## APR1 Proteinase A, Candida albicans

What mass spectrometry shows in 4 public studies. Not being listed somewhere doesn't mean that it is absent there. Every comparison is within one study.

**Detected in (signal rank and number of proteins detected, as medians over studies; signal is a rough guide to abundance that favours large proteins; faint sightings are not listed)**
- cultured cells | #770 of 3600 (3 studies, 730 to 1800)
- bone marrow-derived macrophages (Mus musculus with Candida albicans) | #2200 of 9300 (1 study)

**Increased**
- gid5 deletion vs wild type — Candida albicans cells — 1.6-fold (n=3)

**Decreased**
- YNB-NAG vs YNB minimal medium — Candida albicans SC5314 cells — 1.8-fold (n=4)
- Spider medium vs YNB minimal medium — Candida albicans SC5314 cells — 2.1-fold (n=4)